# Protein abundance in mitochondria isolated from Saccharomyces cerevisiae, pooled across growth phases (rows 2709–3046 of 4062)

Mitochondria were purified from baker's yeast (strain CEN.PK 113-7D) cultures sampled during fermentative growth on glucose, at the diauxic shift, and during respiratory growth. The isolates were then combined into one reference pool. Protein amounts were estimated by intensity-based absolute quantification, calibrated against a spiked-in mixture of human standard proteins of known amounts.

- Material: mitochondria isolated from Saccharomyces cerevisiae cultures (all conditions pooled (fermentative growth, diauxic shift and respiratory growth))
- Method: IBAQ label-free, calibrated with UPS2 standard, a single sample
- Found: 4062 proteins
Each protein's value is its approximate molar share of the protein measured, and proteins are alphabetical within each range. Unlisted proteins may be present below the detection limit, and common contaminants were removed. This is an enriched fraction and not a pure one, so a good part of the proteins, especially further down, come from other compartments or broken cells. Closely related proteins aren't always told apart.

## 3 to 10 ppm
gene,protein name,known location
ACL4,Assembly chaperone of RPL4,cytoplasm and nucleus
AIM2,Protein AIM2,cytoplasm
ATG32,Autophagy-related protein 32,mitochondrion and vacuole
BUB2,Mitotic check point protein BUB2,cytoplasm and cytoskeleton
CMS1,Protein CMS1,nucleus
CRH1,Congo red hypersensitive protein 1,secreted and cell wall
DBF20,Serine/threonine-protein kinase DBF20,
IGO1,mRNA stability protein IGO1,
IKI1,Elongator complex protein 5,cytoplasm and nucleus
IMH1,Golgin IMH1,cytoplasm and Golgi
KAP120,Importin beta-like protein KAP120,cytoplasm and nucleus
LEA1,U2 small nuclear ribonucleoprotein A',nucleus
MRI1,Methylthioribose-1-phosphate isomerase,cytoplasm and nucleus
ORC5,Origin recognition complex subunit 5,nucleus
PSP1,Protein PSP1,cytoplasm and mitochondrion
PSP2,Protein PSP2,cytoplasm and p-body
RRP7,Ribosomal RNA-processing protein 7,nucleus and nucleolus
SEI1,Seipin,endoplasmic reticulum
SFH1,Chromatin structure-remodeling complex subunit SFH1,nucleus
SPC97,Spindle pole body component SPC97,nucleus and cytoplasm
SUA7,Transcription initiation factor IIB,nucleus
YDL180W,Uncharacterized membrane protein YDL180W,vacuole
YJL193W,Uncharacterized transporter YJL193W,membrane
YPS1,Aspartic proteinase 3,cell membrane

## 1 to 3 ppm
gene,description,known location
ABD1,mRNA cap guanine-N(7) methyltransferase,nucleus
ADA2,SAGA complex subunit ADA2,nucleus
ADD66,Proteasome assembly chaperone 2,cytoplasm
AFG2,ATPase family gene 2 protein,cytoplasm
AGP2,General amino acid permease AGP2,membrane
AIM21,Altered inheritance of mitochondria protein 21,cytoplasm and cytoskeleton
AKL1,Serine/threonine-protein kinase AKL1,
ALB1,Ribosome biogenesis protein ALB1,cytoplasm and nucleus
APL5,AP-3 complex subunit delta,Golgi and cytoplasmic vesicle
ARE1,Sterol O-acyltransferase 1,endoplasmic reticulum
ARP6,Actin-like protein ARP6,cytoplasm and nucleus
ASF1,Histone chaperone ASF1,nucleus
ASI1,ERAD-associated E3 ubiquitin-protein ligase ASI1,nucleus
ASI3,Probable ERAD-associated E3 ubiquitin-protein ligase ASI1,nucleus
AVT4,Vacuolar amino acid transporter 4,vacuole
BBP1,Spindle pole component BBP1,cytoplasm and cytoskeleton
BDP1,Transcription factor TFIIIB component B'',nucleus
BET4,Geranylgeranyl transferase type-2 subunit alpha,
BNI1,Protein BNI1,cell membrane and cell projection
BRE4,Protein BRE4,membrane
BRF1,Transcription factor IIIB 70 kDa subunit,nucleus
BRL1,Nucleus export protein BRL1,nucleus
BUD21,U3 small nucleolar RNA-associated protein 16,nucleus and nucleolus
BUD23,18S rRNA (guanine(1575)-N(7))-methyltransferase,cytoplasm and nucleus
BUD4,Bud site selection protein 4,bud neck
BUD5,Bud site selection protein 5,bud neck and cytoplasm
BUD6,Bud site selection protein 6,
BYE1,Transcription factor BYE1,nucleus
CAF16,CCR4-associated factor 16,cytoplasm and nucleus
CAN1,Arginine permease CAN1,cell membrane and endosome membrane
CAR1,Arginase,
CAT8,Regulatory protein CAT8,nucleus
CCL1,Cyclin CCL1,
CDC1,Cell division control protein 1,membrane
CDC123,Translation initiation factor eIF2 assembly protein,cytoplasm
CDC36,General negative regulator of transcription subunit 2,cytoplasm and nucleus
CDC50,Phospholipid-transporting ATPase accessory subunit CDC50,Golgi and late endosome membrane
CEG1,mRNA-capping enzyme subunit alpha,nucleus
CIP1,Cyclin-dependent kinase inhibitor CIP1,cytoplasm and nucleus
CKS1,Cyclin-dependent kinases regulatory subunit,
CMP2,Serine/threonine-protein phosphatase 2B catalytic subunit A2,
CNA1,Serine/threonine-protein phosphatase 2B catalytic subunit A1,
COS7,Protein COS7,membrane
CPD1,"2',3'-cyclic-nucleotide 3'-phosphodiesterase",Golgi
CRD1,Cardiolipin synthase (CMP-forming),mitochondrion
CSE1,Importin alpha re-exporter,cytoplasm and nucleus
CST6,ATF/CREB activator 2,nucleus
CTF3,Inner kinetochore subunit CTF3,nucleus and chromosome
CTI6,Histone deacetylase complex subunit CTI6,nucleus
CYC8,General transcriptional corepressor CYC8,nucleus
CYR1,Adenylate cyclase,
DAL5,Allantoate permease,membrane
DBP7,ATP-dependent RNA helicase DBP7,nucleus and nucleolus
DCK1,DOCK-like protein 1,cytoplasm and mitochondrion
DGR2,2-deoxy-glucose resistant protein 2,
DIE2,"Dol-P-Glc:Glc(2)Man(9)GlcNAc(2)-PP-Dol alpha-1,2-glucosyltransferase",endoplasmic reticulum
DIS3,Exosome complex exonuclease DIS3,cytoplasm and mitochondrion
DOM34,Protein DOM34,cytoplasm
DOS2,Protein DOS2,
DPB2,DNA polymerase epsilon subunit B,cytoplasm and nucleus
DPH1,2-(3-amino-3-carboxypropyl)histidine synthase subunit 1,cytoplasm
DRS2,Phospholipid-transporting ATPase DRS2,Golgi and endosome membrane
DSD1,D-serine dehydratase,
DUF1,DUB-associated factor 1,cytoplasm
EAF1,Chromatin modification-related protein EAF1,nucleus
ECM29,Proteasome component ECM29,cytoplasm and nucleus
ECM38,Glutathione hydrolase proenzyme,vacuole
ECM4,Glutathione S-transferase omega-like 2,cytoplasm
ELP3,Elongator complex protein 3,cytoplasm and nucleus
EMW1,Essential for maintenance of the cell wall protein 1,cytoplasm and nucleus
EPL1,Enhancer of polycomb-like protein 1,nucleus
ESF1,Pre-rRNA-processing protein ESF1,nucleus and nucleolus
EXO5,"Exonuclease V, mitochondrial",mitochondrion
FAR3,Factor arrest protein 3,endoplasmic reticulum
FCF1,rRNA-processing protein FCF1,nucleus and nucleolus
FHL1,Pre-rRNA-processing protein FHL1,nucleus
FKH2,Fork head protein homolog 2,nucleus and cytoplasm
FOB1,DNA replication fork-blocking protein FOB1,nucleus and nucleolus
FYV6,Protein FYV6,nucleus and chromosome
GAS3,"Probable 1,3-beta-glucanosyltransferase GAS3",secreted and cell wall
GCD1,Translation initiation factor eIF2B subunit gamma,cytoplasm and cytosol
GCD7,Translation initiation factor eIF2B subunit beta,cytoplasm and cytosol
GCN20,Protein GCN20,
GCN5,Histone acetyltransferase GCN5,nucleus and cytoplasm
GIM4,Prefoldin subunit 2,cytoplasm
GIP3,GLC7-interacting protein 3,cytoplasm and endoplasmic reticulum
GON7,EKC/KEOPS complex subunit GON7,nucleus and chromosome
GPI10,GPI mannosyltransferase 3,endoplasmic reticulum
GPI14,GPI mannosyltransferase 1,endoplasmic reticulum
GPI15,Phosphatidylinositol N-acetylglucosaminyltransferase subunit GPI15,membrane
GPI8,GPI-anchor transamidase,endoplasmic reticulum
GPM2,Phosphoglycerate mutase 2,cytoplasm
GPR1,G protein-coupled receptor GPR1,cell membrane
GRH1,GRASP65 homolog protein 1,cytoplasm and Golgi
GRX6,Monothiol glutaredoxin-6,vacuole
GYL1,Probable GTPase-activating protein GYL1,cytoplasm and bud
GYP5,GTPase-activating protein GYP5,cytoplasm and bud
HAL9,Halotolerance protein 9,cytoplasm and nucleus
HAT1,Histone acetyltransferase type B catalytic subunit,cytoplasm and nucleus
HAT2,Histone acetyltransferase type B subunit 2,cytoplasm and nucleus
HCA4,ATP-dependent RNA helicase HCA4,nucleus and nucleolus
HEM12,Uroporphyrinogen decarboxylase,nucleus and cytoplasm
HEM3,Porphobilinogen deaminase,
HIS3,Imidazoleglycerol-phosphate dehydratase,
HIS6,1-(5-phosphoribosyl)-5-[(5-phosphoribosylamino)methylideneamino] imidazole-4-carboxamide isomerase,cytoplasm
HPR1,THO complex subunit HPR1,nucleus
HSH49,Protein HSH49,nucleus
HSK3,DASH complex subunit HSK3,nucleus and cytoplasm
HSL1,Probable serine/threonine-protein kinase HSL1,bud neck
IGD1,Inhibitor of glycogen debranching 1,cytoplasm
IGO2,mRNA stability protein IGO2,cytoplasm and nucleus
IKS1,Probable serine/threonine-protein kinase IKS1,
ILM1,Protein ILM1,endoplasmic reticulum
IMA1,"Oligo-1,6-glucosidase IMA1",mitochondrion
IML1,Vacuolar membrane-associated protein IML1,vacuole
INO4,Protein INO4,nucleus
IRC20,Uncharacterized ATP-dependent helicase IRC20,nucleus
JEM1,DnaJ-like chaperone JEM1,endoplasmic reticulum and nucleus
JIP5,WD repeat-containing protein JIP5,nucleus and nucleolus
JLP2,Protein JLP2,cytoplasm
JSN1,Protein JSN1,
KAP114,Importin subunit beta-5,cytoplasm and nucleus
KHA1,K(+)/H(+) antiporter 1,membrane
KIN3,Serine/threonine-protein kinase KIN3,
KKQ8,Probable serine/threonine-protein kinase KKQ8,cytoplasm
KSS1,Mitogen-activated protein kinase KSS1,nucleus and cytoplasm
KTD1,Protein-toxin resistance protein KTD1,vacuole and Golgi
LDB16,Protein LDB16,membrane and lipid droplet
LDB19,Protein LDB19,cytoplasm and Golgi
LEO1,RNA polymerase-associated protein LEO1,nucleus and nucleoplasm
LMO1,ELMO family protein LMO1,cytoplasm and mitochondrion
LTE1,Guanine nucleotide exchange factor LTE1,cytoplasm and bud
MAG1,DNA-3-methyladenine glycosylase,nucleus
MAK5,ATP-dependent RNA helicase MAK5,nucleus and nucleolus
MAP2,Methionine aminopeptidase 2,cytoplasm
MDM36,Mitochondrial distribution and morphology protein 36,
MDR1,GTPase-activating protein GYP2,cytoplasm
MFB1,Mitochondrial F-box protein MFB1,mitochondrion
MHF2,Inner kinetochore subunit MHF2,
MOG1,Nuclear import protein MOG1,nucleus
MON1,Vacuolar fusion protein MON1,endosome and multivesicular body membrane
MPS2,Monopolar spindle protein 2,nucleus and cytoplasm
MRS2,"Magnesium transporter MRS2, mitochondrial",mitochondrion
MRX6,MIOREX complex component 6,mitochondrion
MSI1,Histone-binding protein MSI1,cytoplasm and nucleus
MSL5,Branchpoint-bridging protein,nucleus
MSN5,Protein MSN5,
MTC3,"Maintenance of telomere capping protein 3, mitochondrial",mitochondrion
MTQ1,Mitochondrial MRF1 N(5)-glutamine methyltransferase MTQ1,mitochondrion
MYO1,Myosin-1,
MYO4,Myosin-4,bud
NAF1,H/ACA ribonucleoprotein complex non-core subunit NAF1,nucleus
NAM8,Protein NAM8,
NAS2,Probable 26S proteasome regulatory subunit p27,
NBP1,NAP1-binding protein,
NDC80,Kinetochore protein NDC80,nucleus and chromosome
NIT2,Deaminated glutathione amidase,cytoplasm and mitochondrion
NOB1,20S-pre-rRNA D-site endonuclease NOB1,cytoplasm and nucleus
NOC3,Nucleolar complex-associated protein 3,nucleus and nucleolus
NOP14,Nucleolar complex protein 14,nucleus and nucleolus
NOP9,Nucleolar protein 9,nucleus and nucleolus
NUD1,Protein NUD1,cytoplasm and cytoskeleton
NUP1,Nucleoporin NUP1,nucleus and nuclear pore complex
NUP2,Nucleoporin NUP2,nucleus and nuclear pore complex
NUT2,Mediator of RNA polymerase II transcription subunit 10,nucleus
OAF1,Oleate-activated transcription factor 1,nucleus
ORC2,Origin recognition complex subunit 2,nucleus
ORC6,Origin recognition complex subunit 6,nucleus
OTU1,Ubiquitin thioesterase OTU1,cytoplasm and nucleus
PBS2,MAP kinase kinase PBS2,cytoplasm
PCD1,"Peroxisomal coenzyme A diphosphatase 1, peroxisomal",peroxisome
PEA2,Protein PEA2,
PER1,Protein PER1,endoplasmic reticulum
PET130,Protein PET130,mitochondrion
PGS1,CDP-diacylglycerol--glycerol-3-phosphate 3-phosphatidyltransferase,mitochondrion
PIB1,E3 ubiquitin-protein ligase PIB1,endosome membrane and vacuole
PIG2,GSY2-interacting protein PIG2,
PKC1,Protein kinase C-like 1,
PLB1,Lysophospholipase 1,cell membrane
PMU1,Probable phosphoglycerate mutase PMU1,cytoplasm and nucleus
POL1,DNA polymerase alpha catalytic subunit A,nucleus
POL12,DNA polymerase alpha subunit B,nucleus
PPM1,Leucine carboxyl methyltransferase 1,
PRI1,DNA primase small subunit,
PRI2,DNA primase large subunit,
PRM4,Pheromone-regulated membrane protein 4,membrane
PSR1,Phosphatase PSR1,cell membrane
PSR2,Probable phosphatase PSR2,cell membrane
PTA1,Pre-tRNA-processing protein PTA1,nucleus
PTC1,Protein phosphatase 2C homolog 1,peroxisome
PTI1,Protein PTI1,nucleus
PTM1,Membrane protein PTM1,Golgi and early endosome membrane
PUF2,mRNA-binding protein PUF2,cytoplasm
PUN1,Protein PUN1,cell membrane
PUS2,tRNA pseudouridine(27/28) synthase,mitochondrion
PUS5,21S rRNA pseudouridine(2819) synthase,mitochondrion
QDR3,Quinidine resistance protein 3,cell membrane
RAD52,DNA repair and recombination protein RAD52,nucleus
RET1,DNA-directed RNA polymerase III subunit RPC2,nucleus
RFC1,Replication factor C subunit 1,nucleus
RFM1,Repression factor of MSEs protein 1,nucleus
RGA2,Rho-type GTPase-activating protein 2,
RGC1,Regulator of the glycerol channel 1,cytoplasm
RIM20,pH-response regulator protein palA/RIM20,cytoplasm and nucleus
RIM4,Meiotic activator RIM4,
RKR1,E3 ubiquitin-protein ligase listerin,nucleus and cytoplasm
RMD8,Sporulation protein RMD8,membrane
RNA14,mRNA 3'-end-processing protein RNA14,nucleus and cytoplasm
RPB4,DNA-directed RNA polymerase II subunit RPB4,nucleus and cytoplasm
RPB7,DNA-directed RNA polymerase II subunit RPB7,nucleus and cytoplasm
RPB9,DNA-directed RNA polymerase II subunit RPB9,nucleus and nucleolus
RPC25,DNA-directed RNA polymerase III subunit RPC8,nucleus
RPC37,DNA-directed RNA polymerase III subunit RPC5,nucleus
RPC53,DNA-directed RNA polymerase III subunit RPC4,nucleus
RPO26,"DNA-directed RNA polymerases I, II, and III subunit RPABC2",cytoplasm and nucleus
RPO31,DNA-directed RNA polymerase III subunit RPC1,nucleus
RRN10,RNA polymerase I-specific transcription initiation factor RRN10,nucleus and nucleolus
RRN5,RNA polymerase I-specific transcription initiation factor RRN5,nucleus and nucleolus
RRP4,Exosome complex component RRP4,cytoplasm and nucleus
RRP46,Exosome complex component RRP46,cytoplasm and nucleus
RRP8,25S rRNA (adenine(645)-N(1))-methyltransferase,nucleus and nucleolus
RSC1,Chromatin structure-remodeling complex subunit RSC1,nucleus
RSE1,Pre-mRNA-splicing factor RSE1,nucleus
RTS1,Serine/threonine-protein phosphatase 2A 56 kDa regulatory subunit delta isoform,cytoplasm and nucleus
RUP1,UBA domain-containing protein RUP1,cytoplasm and nucleus
RXT3,Transcriptional regulatory protein RXT3,nucleus
SAN1,Protein SAN1,
SAS10,Something about silencing protein 10,nucleus and nucleolus
SCY1,Protein kinase-like protein SCY1,
SEC3,Exocyst complex component SEC3,
SEC7,ADP-ribosylation factor guanine nucleotide-exchange factor SEC7,cytoplasm and Golgi
SET3,SET domain-containing protein 3,
SGF29,SAGA complex subunit SGF29,nucleus
SIP3,Membrane-anchored lipid-binding protein SIP3,endoplasmic reticulum
SIP4,Protein SIP4,nucleus
SIS2,Phosphopantothenoylcysteine decarboxylase subunit SIS2,nucleus and cytoplasm
SIT4,Serine/threonine-protein phosphatase PP1-1,cytoplasm
SIZ1,E3 SUMO-protein ligase SIZ1,cytoplasm and nucleus
SKG1,Suppressor of lethality of KEX2 GAS1 double null mutant protein 1,cell membrane and bud membrane
SKI3,Superkiller protein 3,cytoplasm and nucleus
SLF1,Protein SLF1,
SLG1,Protein SLG1,cell membrane
SLN1,Osmosensing histidine protein kinase SLN1,cell membrane
SLP1,Uncharacterized protein SLP1,endoplasmic reticulum
SMP3,GPI mannosyltransferase 4,endoplasmic reticulum
SNF2,Transcription regulatory protein SNF2,nucleus
SPA2,Protein SPA2,cell tip
SPC25,Kinetochore protein SPC25,nucleus and chromosome
SPC98,Spindle pole body component SPC98,nucleus and cytoplasm
SPT20,SAGA complex subunit SPT20,nucleus
SPT7,SAGA complex subunit SPT7,nucleus
SSH4,Protein SSH4,vacuole and endosome membrane
SST2,Protein SST2,
STB3,Protein STB3,cytoplasm
STP22,Suppressor protein STP22 of temperature-sensitive alpha-factor receptor and arginine permease,cytoplasm and endosome
SUL1,Sulfate permease 1,membrane
SVF1,Ceramide-binding protein SVF1,Golgi and endoplasmic reticulum
SWI1,SWI/SNF chromatin-remodeling complex subunit SWI1,nucleus
SYH1,SMY2 homolog 2,cytoplasm
TAO3,Cell morphogenesis protein PAG1,
TDA5,Uncharacterized oxidoreductase TDA5,mitochondrion
TFB2,General transcription and DNA repair factor IIH subunit TFB2,nucleus
TFC6,Transcription factor tau 91 kDa subunit,nucleus
TGL3,Triacylglycerol lipase 3,lipid droplet
THO2,THO complex subunit 2,nucleus
THP2,THO complex subunit THP2,nucleus
TIP41,Type 2A phosphatase activator TIP41,cytoplasm and nucleus
TLG2,t-SNARE affecting a late Golgi compartment protein 2,Golgi and endosome membrane
TMS1,Membrane protein TMS1,membrane
TMT1,Trans-aconitate 3-methyltransferase,cytoplasm
TRM44,tRNA (uracil-O(2)-)-methyltransferase,cytoplasm
TSC11,Target of rapamycin complex 2 subunit TSC11,cell membrane and vacuole
TUP1,General transcriptional corepressor TUP1,nucleus
TY1B-NL1,Transposon Ty1-NL1 Gag-Pol polyprotein,cytoplasm and nucleus
TY2B-DR3,Transposon Ty2-DR3 Gag-Pol polyprotein,cytoplasm and nucleus
TYR1,Prephenate dehydrogenase [NADP(+)],
UBP13,Ubiquitin carboxyl-terminal hydrolase 13,
UBP15,Ubiquitin carboxyl-terminal hydrolase 15,cytoplasm and cytosol
UBP2,Ubiquitin carboxyl-terminal hydrolase 2,
UBX5,UBX domain-containing protein 5,nucleus and cytoplasm
UGA1,4-aminobutyrate aminotransferase,cytoplasm
VHR1,Transcription factor VHR1,cytoplasm and nucleus
VHS2,Protein VHS2,cytoplasm
VID22,Vacuolar import and degradation protein 22,cell membrane and nucleus
VPS15,Serine/threonine-protein kinase VPS15,Golgi and endosome membrane
VPS35,Vacuolar protein sorting-associated protein 35,membrane
VPS51,Vacuolar protein sorting-associated protein 51,Golgi and endosome membrane
YBR053C,Uncharacterized protein YBR053C,
YCG1,Condensin complex subunit 3,nucleus and cytoplasm
YCR016W,Uncharacterized protein YCR016W,
YCS4,Condensin complex subunit 1,nucleus and chromosome
YDR222W,SVF1-like protein YDR222W,cytoplasm
YDR415C,Probable aminopeptidase YDR415C,
YDR514C,Uncharacterized protein YDR514C,nucleus and mitochondrion
YER010C,4-hydroxy-4-methyl-2-oxoglutarate aldolase,
YGR126W,Uncharacterized protein YGR126W,
YHR177W,Uncharacterized protein YHR177W,
YIR035C,Uncharacterized oxidoreductase YIR035C,
YJR011C,Uncharacterized protein YJR011C,
YLR407W,Uncharacterized protein YLR407W,cytoplasm and cell cortex
YLR413W,Cell membrane protein YLR413W,cell membrane
YMR102C,WD repeat-containing protein YMR102C,
YMR124W,Uncharacterized protein YMR124W,
YMR187C,Uncharacterized protein YMR187C,membrane
YNL035C,Uncharacterized WD repeat-containing protein YNL035C,
YNL040W,Putative alanyl-tRNA editing protein alaX,
YNR065C,Uncharacterized membrane glycoprotein YNR065C,membrane
YOL057W,Probable dipeptidyl peptidase 3,cytoplasm
YOL098C,Uncharacterized protein YOL098C,
YOL107W,Transmembrane protein 115 homolog,Golgi
YOR289W,Uncharacterized protein YOR289W,
YPT11,GTP-binding protein YPT11,endoplasmic reticulum and bud tip
YRB2,Ran-specific GTPase-activating protein 2,nucleus
YTA7,ATPase histone chaperone YTA7,chromosome and centromere